## MTACP1, Acyl carrier protein 1, mitochondrial in Arabidopsis thaliana

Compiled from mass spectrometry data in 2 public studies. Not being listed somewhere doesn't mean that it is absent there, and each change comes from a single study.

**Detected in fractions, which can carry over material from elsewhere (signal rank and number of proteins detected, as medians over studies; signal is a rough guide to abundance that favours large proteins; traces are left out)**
* root, plasma membrane [#910 of 4800 (1 study)]

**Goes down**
* whole seedlings of Arabidopsis thaliana Col-0 grown 3 days in the dark; 24 h white light vs 0 h (etiolated): 8.6x (n=3)
* whole seedlings of Arabidopsis thaliana Col-0 grown 3 days in the dark; 72 h white light vs 0 h (etiolated): 15x (n=3)
* whole seedlings of Arabidopsis thaliana Col-0 grown 3 days in the dark; 96 h white light vs 0 h (etiolated): 31x (n=3)